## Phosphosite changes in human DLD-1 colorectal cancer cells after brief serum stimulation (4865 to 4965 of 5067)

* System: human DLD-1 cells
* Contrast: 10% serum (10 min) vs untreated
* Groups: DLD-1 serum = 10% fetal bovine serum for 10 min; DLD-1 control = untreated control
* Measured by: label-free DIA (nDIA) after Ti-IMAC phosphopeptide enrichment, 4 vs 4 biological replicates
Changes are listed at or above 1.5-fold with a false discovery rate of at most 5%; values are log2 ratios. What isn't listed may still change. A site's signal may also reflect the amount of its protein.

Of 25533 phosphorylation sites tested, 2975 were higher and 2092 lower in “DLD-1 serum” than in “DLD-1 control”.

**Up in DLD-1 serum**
{"Gene name": "ARFIP1", "Site": "S132", "Protein id": "P53367", "Name": "Arfaptin-1", "Log2 ratio": "+0.7", "Consistent replicates": "4/4"}
{"Gene name": "PRRC2B", "Site": "S556", "Protein id": "Q5JSZ5", "Name": "Protein PRRC2B", "Log2 ratio": "+0.7", "Consistent replicates": "4/4"}
{"Gene name": "PARD3", "Site": "S809", "Protein id": "Q8TEW0", "Name": "Partitioning defective 3 homolog", "Log2 ratio": "+0.7", "Consistent replicates": "4/4"}
{"Gene name": "PHLDB2", "Site": "S909", "Protein id": "Q86SQ0", "Name": "Pleckstrin homology-like domain family B member 2", "Log2 ratio": "+0.7", "Consistent replicates": "4/4"}
{"Gene name": "NCOR1", "Site": "S1472", "Protein id": "O75376", "Name": "Nuclear receptor corepressor 1", "Log2 ratio": "+0.7", "Consistent replicates": "4/4"}
{"Gene name": "PKP2", "Site": "S225", "Protein id": "Q99959", "Name": "Plakophilin-2", "Log2 ratio": "+0.7", "Consistent replicates": "4/4"}
{"Gene name": "SH2D3A", "Site": "T304", "Protein id": "Q9BRG2", "Name": "SH2 domain-containing protein 3A", "Log2 ratio": "+0.7", "Consistent replicates": "4/4"}
{"Gene name": "SPHK2", "Site": "S414", "Protein id": "Q9NRA0", "Name": "Sphingosine kinase 2", "Log2 ratio": "+0.7", "Consistent replicates": "4/4"}
{"Gene name": "ARHGEF5", "Site": "S445", "Protein id": "Q12774", "Name": "Rho guanine nucleotide exchange factor 5", "Log2 ratio": "+0.7", "Consistent replicates": "4/4"}
{"Gene name": "TAF9B", "Site": "T174", "Protein id": "Q9HBM6", "Name": "Transcription initiation factor TFIID subunit 9B", "Log2 ratio": "+0.7", "Consistent replicates": "4/4"}
{"Gene name": "SON", "Site": "S1051", "Protein id": "P18583", "Name": "Protein SON", "Log2 ratio": "+0.7", "Consistent replicates": "4/4"}
{"Gene name": "SON", "Site": "S1026", "Protein id": "P18583", "Name": "Protein SON", "Log2 ratio": "+0.7", "Consistent replicates": "4/4"}
{"Gene name": "ETV3", "Site": "S245 and/or S250", "Protein id": "P41162", "Name": "ETS translocation variant 3", "Log2 ratio": "+0.7", "Consistent replicates": "4/4"}
{"Gene name": "ATG2A", "Site": "S1630", "Protein id": "Q2TAZ0", "Name": "Autophagy-related protein 2 homolog A", "Log2 ratio": "+0.7", "Consistent replicates": "4/4"}
{"Gene name": "TNRC6A", "Site": "S943", "Protein id": "Q8NDV7", "Name": "Trinucleotide repeat-containing gene 6A protein", "Log2 ratio": "+0.7", "Consistent replicates": "4/4"}
{"Gene name": "GOLGA4", "Site": "T2154", "Protein id": "Q13439", "Name": "Golgin subfamily A member 4", "Log2 ratio": "+0.7", "Consistent replicates": "4/4"}
{"Gene name": "GIT1", "Site": "S508", "Protein id": "Q9Y2X7", "Name": "ARF GTPase-activating protein GIT1", "Log2 ratio": "+0.7", "Consistent replicates": "4/4"}
{"Gene name": "GORASP2", "Site": "T225", "Protein id": "Q9H8Y8", "Name": "Golgi reassembly-stacking protein 2", "Log2 ratio": "+0.7", "Consistent replicates": "4/4"}
{"Gene name": "BRD4", "Site": "S1126", "Protein id": "O60885", "Name": "Bromodomain-containing protein 4", "Log2 ratio": "+0.7", "Consistent replicates": "4/4"}
{"Gene name": "PROSER2", "Site": "S215", "Protein id": "Q86WR7", "Name": "Proline and serine-rich protein 2", "Log2 ratio": "+0.7", "Consistent replicates": "4/4"}
{"Gene name": "SRRM2", "Site": "S1271", "Protein id": "Q9UQ35", "Name": "Serine/arginine repetitive matrix protein 2", "Log2 ratio": "+0.7", "Consistent replicates": "4/4"}
{"Gene name": "EIF4EBP1", "Site": "S83", "Protein id": "Q13541", "Name": "Eukaryotic translation initiation factor 4E-binding protein 1", "Log2 ratio": "+0.7", "Consistent replicates": "4/4"}
{"Gene name": "AHNAK", "Site": "S511", "Protein id": "Q09666", "Name": "Neuroblast differentiation-associated protein AHNAK", "Log2 ratio": "+0.7", "Consistent replicates": "4/4"}
{"Gene name": "PRRC2C", "Site": "T822", "Protein id": "Q9Y520", "Name": "Protein PRRC2C", "Log2 ratio": "+0.7", "Consistent replicates": "4/4"}
{"Gene name": "MAP2K2", "Site": "S306", "Protein id": "P36507", "Name": "Dual specificity mitogen-activated protein kinase kinase 2", "Log2 ratio": "+0.7", "Consistent replicates": "4/4"}
{"Gene name": "KANK1", "Site": "S325", "Protein id": "Q14678", "Name": "KN motif and ankyrin repeat domain-containing protein 1", "Log2 ratio": "+0.7", "Consistent replicates": "4/4"}
{"Gene name": "CD2AP", "Site": "S86", "Protein id": "Q9Y5K6", "Name": "CD2-associated protein", "Log2 ratio": "+0.7", "Consistent replicates": "4/4"}
{"Gene name": "CAPN15", "Site": "S296", "Protein id": "O75808", "Name": "Calpain-15", "Log2 ratio": "+0.7", "Consistent replicates": "4/4"}
{"Gene name": "POR", "Site": "S62", "Protein id": "P16435", "Name": "NADPH--cytochrome P450 reductase", "Log2 ratio": "+0.7", "Consistent replicates": "4/4"}
{"Gene name": "SHROOM1", "Site": "S308", "Protein id": "Q2M3G4", "Name": "Protein Shroom1", "Log2 ratio": "+0.7", "Consistent replicates": "4/4"}
{"Gene name": "MSTO1", "Site": "S143", "Protein id": "Q9BUK6", "Name": "Protein misato homolog 1", "Log2 ratio": "+0.7", "Consistent replicates": "4/4"}
{"Gene name": "CIT", "Site": "S1432", "Protein id": "O14578", "Name": "Citron Rho-interacting kinase", "Log2 ratio": "+0.7", "Consistent replicates": "4/4"}
{"Gene name": "SIPA1L3", "Site": "S1160", "Protein id": "O60292", "Name": "Signal-induced proliferation-associated 1-like protein 3", "Log2 ratio": "+0.7", "Consistent replicates": "4/4"}
{"Gene name": "MAP2K2", "Site": "S226", "Protein id": "P36507", "Name": "Dual specificity mitogen-activated protein kinase kinase 2", "Log2 ratio": "+0.7", "Consistent replicates": "4/4"}
{"Gene name": "PPP1R9A", "Site": "S199", "Protein id": "Q9ULJ8", "Name": "Neurabin-1", "Log2 ratio": "+0.7", "Consistent replicates": "4/4"}
{"Gene name": "ARHGEF1", "Site": "S863", "Protein id": "Q92888", "Name": "Rho guanine nucleotide exchange factor 1", "Log2 ratio": "+0.7", "Consistent replicates": "4/4"}
{"Gene name": "WASL", "Site": "Y256", "Protein id": "O00401", "Name": "Actin nucleation-promoting factor WASL", "Log2 ratio": "+0.7", "Consistent replicates": "4/4"}
{"Gene name": "MRTFB", "Site": "S211", "Protein id": "Q9ULH7", "Name": "Myocardin-related transcription factor B", "Log2 ratio": "+0.7", "Consistent replicates": "4/4"}
{"Gene name": "ARHGAP32", "Site": "S572", "Protein id": "A7KAX9", "Name": "Rho GTPase-activating protein 32", "Log2 ratio": "+0.7", "Consistent replicates": "4/4"}
{"Gene name": "GBF1", "Site": "S1774", "Protein id": "Q92538", "Name": "Golgi-specific brefeldin A-resistance guanine nucleotide exchange factor 1", "Log2 ratio": "+0.7", "Consistent replicates": "4/4"}
{"Gene name": "ARHGAP17", "Site": "S484", "Protein id": "Q68EM7", "Name": "Rho GTPase-activating protein 17", "Log2 ratio": "+0.7", "Consistent replicates": "4/4"}
{"Gene name": "BRD2", "Site": "S248", "Protein id": "P25440", "Name": "Bromodomain-containing protein 2", "Log2 ratio": "+0.7", "Consistent replicates": "4/4"}
{"Gene name": "SCAF11", "Site": "S588", "Protein id": "Q99590", "Name": "Protein SCAF11", "Log2 ratio": "+0.7", "Consistent replicates": "4/4"}
{"Gene name": "PBX2", "Site": "S395", "Protein id": "P40425", "Name": "Pre-B-cell leukemia transcription factor 2", "Log2 ratio": "+0.7", "Consistent replicates": "4/4"}
{"Gene name": "EPB41L2", "Site": "S548", "Protein id": "O43491", "Name": "Band 4.1-like protein 2", "Log2 ratio": "+0.7", "Consistent replicates": "4/4"}
{"Gene name": "PDLIM2", "Site": "S161", "Protein id": "Q96JY6", "Name": "PDZ and LIM domain protein 2", "Log2 ratio": "+0.7", "Consistent replicates": "4/4"}
{"Gene name": "AFTPH", "Site": "S151", "Protein id": "Q6ULP2", "Name": "Aftiphilin", "Log2 ratio": "+0.7", "Consistent replicates": "4/4"}
{"Gene name": "ELF2", "Site": "S424", "Protein id": "Q15723", "Name": "ETS-related transcription factor Elf-2", "Log2 ratio": "+0.7", "Consistent replicates": "4/4"}
{"Gene name": "KIAA1217", "Site": "S1650", "Protein id": "Q5T5P2", "Name": "Sickle tail protein homolog", "Log2 ratio": "+0.7", "Consistent replicates": "4/4"}
{"Gene name": "FLNA", "Site": "S1533", "Protein id": "P21333", "Name": "Filamin-A", "Log2 ratio": "+0.7", "Consistent replicates": "4/4"}
{"Gene name": "MGA", "Site": "S1208", "Protein id": "Q8IWI9", "Name": "MAX gene-associated protein", "Log2 ratio": "+0.7", "Consistent replicates": "4/4"}
{"Gene name": "CDCA2", "Site": "S977", "Protein id": "Q69YH5", "Name": "Cell division cycle-associated protein 2", "Log2 ratio": "+0.7", "Consistent replicates": "4/4"}
{"Gene name": "IRS1", "Site": "S330", "Protein id": "P35568", "Name": "Insulin receptor substrate 1", "Log2 ratio": "+0.7", "Consistent replicates": "4/4"}
{"Gene name": "AHNAK", "Site": "S5393", "Protein id": "Q09666", "Name": "Neuroblast differentiation-associated protein AHNAK", "Log2 ratio": "+0.7", "Consistent replicates": "4/4"}
{"Gene name": "ADD3", "Site": "S423", "Protein id": "Q9UEY8", "Name": "Gamma-adducin", "Log2 ratio": "+0.7", "Consistent replicates": "4/4"}
{"Gene name": "UBAP1", "Site": "S253", "Protein id": "Q9NZ09", "Name": "Ubiquitin-associated protein 1", "Log2 ratio": "+0.7", "Consistent replicates": "4/4"}
{"Gene name": "ARFGEF2", "Site": "S277", "Protein id": "Q9Y6D5", "Name": "Brefeldin A-inhibited guanine nucleotide-exchange protein 2", "Log2 ratio": "+0.7", "Consistent replicates": "4/4"}
{"Gene name": "AHCTF1", "Site": "S2212", "Protein id": "Q8WYP5", "Name": "Protein ELYS", "Log2 ratio": "+0.7", "Consistent replicates": "4/4"}
{"Gene name": "PKN2", "Site": "S583", "Protein id": "Q16513", "Name": "Serine/threonine-protein kinase N2", "Log2 ratio": "+0.7", "Consistent replicates": "4/4"}
{"Gene name": "LIMA1", "Site": "S604", "Protein id": "Q9UHB6", "Name": "LIM domain and actin-binding protein 1", "Log2 ratio": "+0.7", "Consistent replicates": "4/4"}
{"Gene name": "TOM1L2", "Site": "S479", "Protein id": "Q6ZVM7", "Name": "TOM1-like protein 2", "Log2 ratio": "+0.7", "Consistent replicates": "4/4"}
{"Gene name": "POM121C", "Site": "S370", "Protein id": "A8CG34", "Name": "Nuclear envelope pore membrane protein POM 121C", "Log2 ratio": "+0.7", "Consistent replicates": "4/4"}
{"Gene name": "PDLIM1", "Site": "S90", "Protein id": "O00151", "Name": "PDZ and LIM domain protein 1", "Log2 ratio": "+0.7", "Consistent replicates": "4/4"}
{"Gene name": "ZNF185", "Site": "S64", "Protein id": "O15231", "Name": "Zinc finger protein 185", "Log2 ratio": "+0.7", "Consistent replicates": "4/4"}
{"Gene name": "MARCKS", "Site": "S135", "Protein id": "P29966", "Name": "Myristoylated alanine-rich C-kinase substrate", "Log2 ratio": "+0.7", "Consistent replicates": "4/4"}
{"Gene name": "METTL3", "Site": "S219", "Protein id": "Q86U44", "Name": "N(6)-adenosine-methyltransferase catalytic subunit METTL3", "Log2 ratio": "+0.7", "Consistent replicates": "4/4"}
{"Gene name": "PDXDC1", "Site": "S779", "Protein id": "Q6P996", "Name": "Pyridoxal-dependent decarboxylase domain-containing protein 1", "Log2 ratio": "+0.7", "Consistent replicates": "4/4"}
{"Gene name": "PKN2", "Site": "S21", "Protein id": "Q16513", "Name": "Serine/threonine-protein kinase N2", "Log2 ratio": "+0.7", "Consistent replicates": "4/4"}
{"Gene name": "ARHGAP23", "Site": "S554", "Protein id": "Q9P227", "Name": "Rho GTPase-activating protein 23", "Log2 ratio": "+0.6", "Consistent replicates": "4/4"}
{"Gene name": "USF2", "Site": "S155", "Protein id": "Q15853", "Name": "Upstream stimulatory factor 2", "Log2 ratio": "+0.6", "Consistent replicates": "4/4"}
{"Gene name": "AHNAK", "Site": "S5214", "Protein id": "Q09666", "Name": "Neuroblast differentiation-associated protein AHNAK", "Log2 ratio": "+0.6", "Consistent replicates": "4/4"}
{"Gene name": "MCPH1", "Site": "S333", "Protein id": "Q8NEM0", "Name": "Microcephalin", "Log2 ratio": "+0.6", "Consistent replicates": "4/4"}
{"Gene name": "RPP38", "Site": "S235", "Protein id": "P78345", "Name": "Ribonuclease P protein subunit p38", "Log2 ratio": "+0.6", "Consistent replicates": "4/4"}
{"Gene name": "SRGAP1", "Site": "S835", "Protein id": "Q7Z6B7", "Name": "SLIT-ROBO Rho GTPase-activating protein 1", "Log2 ratio": "+0.6", "Consistent replicates": "4/4"}
{"Gene name": "GEMIN5", "Site": "S757", "Protein id": "Q8TEQ6", "Name": "Gem-associated protein 5", "Log2 ratio": "+0.6", "Consistent replicates": "4/4"}
{"Gene name": "RBM15B", "Site": "S504", "Protein id": "Q8NDT2", "Name": "Putative RNA-binding protein 15B", "Log2 ratio": "+0.6", "Consistent replicates": "4/4"}
{"Gene name": "BCAR3", "Site": "S83", "Protein id": "O75815", "Name": "Breast cancer anti-estrogen resistance protein 3", "Log2 ratio": "+0.6", "Consistent replicates": "4/4"}
{"Gene name": "KMT2B", "Site": "S2348", "Protein id": "Q9UMN6", "Name": "Histone-lysine N-methyltransferase 2B", "Log2 ratio": "+0.6", "Consistent replicates": "4/4"}
{"Gene name": "RELCH", "Site": "S56", "Protein id": "Q9P260", "Name": "RAB11-binding protein RELCH", "Log2 ratio": "+0.6", "Consistent replicates": "4/4"}
{"Gene name": "MBD1", "Site": "T570", "Protein id": "Q9UIS9", "Name": "Methyl-CpG-binding domain protein 1", "Log2 ratio": "+0.6", "Consistent replicates": "4/4"}
{"Gene name": "ARRDC1", "Site": "S292", "Protein id": "Q8N5I2", "Name": "Arrestin domain-containing protein 1", "Log2 ratio": "+0.6", "Consistent replicates": "4/4"}
{"Gene name": "SHB", "Site": "Y268", "Protein id": "Q15464", "Name": "SH2 domain-containing adapter protein B", "Log2 ratio": "+0.6", "Consistent replicates": "4/4"}
{"Gene name": "SCRIB", "Site": "S493", "Protein id": "Q14160", "Name": "Protein scribble homolog", "Log2 ratio": "+0.6", "Consistent replicates": "4/4"}
{"Gene name": "TCOF1", "Site": "T533", "Protein id": "Q13428", "Name": "Treacle protein", "Log2 ratio": "+0.6", "Consistent replicates": "4/4"}
{"Gene name": "RNF20", "Site": "S525", "Protein id": "Q5VTR2", "Name": "E3 ubiquitin-protein ligase BRE1A", "Log2 ratio": "+0.6", "Consistent replicates": "4/4"}
{"Gene name": "HAUS6", "Site": "T584", "Protein id": "Q7Z4H7", "Name": "HAUS augmin-like complex subunit 6", "Log2 ratio": "+0.6", "Consistent replicates": "4/4"}
{"Gene name": "PTK2", "Site": "S843", "Protein id": "Q05397", "Name": "Focal adhesion kinase 1", "Log2 ratio": "+0.6", "Consistent replicates": "4/4"}
{"Gene name": "GIGYF1", "Site": "S756", "Protein id": "O75420", "Name": "GRB10-interacting GYF protein 1", "Log2 ratio": "+0.6", "Consistent replicates": "4/4"}
{"Gene name": "ARID1A", "Site": "S382", "Protein id": "O14497", "Name": "AT-rich interactive domain-containing protein 1A", "Log2 ratio": "+0.6", "Consistent replicates": "4/4"}
{"Gene name": "GAPVD1", "Site": "S1019", "Protein id": "Q14C86", "Name": "GTPase-activating protein and VPS9 domain-containing protein 1", "Log2 ratio": "+0.6", "Consistent replicates": "4/4"}
{"Gene name": "SVIL", "Site": "S968", "Protein id": "O95425", "Name": "Supervillin", "Log2 ratio": "+0.6", "Consistent replicates": "4/4"}
{"Gene name": "SRRM2", "Site": "T2329", "Protein id": "Q9UQ35", "Name": "Serine/arginine repetitive matrix protein 2", "Log2 ratio": "+0.6", "Consistent replicates": "4/4"}
{"Gene name": "HYCC2", "Site": "S430", "Protein id": "Q8IXS8", "Name": "Hyccin 2", "Log2 ratio": "+0.6", "Consistent replicates": "4/4"}
{"Gene name": "HTT", "Site": "S1874", "Protein id": "P42858", "Name": "Huntingtin", "Log2 ratio": "+0.6", "Consistent replicates": "4/4"}
{"Gene name": "TRIM2", "Site": "S10", "Protein id": "Q9C040", "Name": "Tripartite motif-containing protein 2", "Log2 ratio": "+0.6", "Consistent replicates": "4/4"}
{"Gene name": "PLD1", "Site": "S629", "Protein id": "Q13393", "Name": "Phospholipase D1", "Log2 ratio": "+0.6", "Consistent replicates": "4/4"}
{"Gene name": "R3HDM1", "Site": "S973", "Protein id": "Q15032", "Name": "R3H domain-containing protein 1", "Log2 ratio": "+0.6", "Consistent replicates": "4/4"}
{"Gene name": "GYS1", "Site": "S727", "Protein id": "P13807", "Name": "Glycogen [starch] synthase, muscle", "Log2 ratio": "+0.6", "Consistent replicates": "4/4"}
{"Gene name": "KIAA1671", "Site": "S1800", "Protein id": "Q9BY89", "Name": "Uncharacterized protein KIAA1671", "Log2 ratio": "+0.6", "Consistent replicates": "4/4"}
{"Gene name": "AVL9", "Site": "S244", "Protein id": "Q8NBF6", "Name": "Late secretory pathway protein AVL9 homolog", "Log2 ratio": "+0.6", "Consistent replicates": "4/4"}
{"Gene name": "BRAF", "Site": "S147", "Protein id": "P15056", "Name": "Serine/threonine-protein kinase B-raf", "Log2 ratio": "+0.6", "Consistent replicates": "4/4"}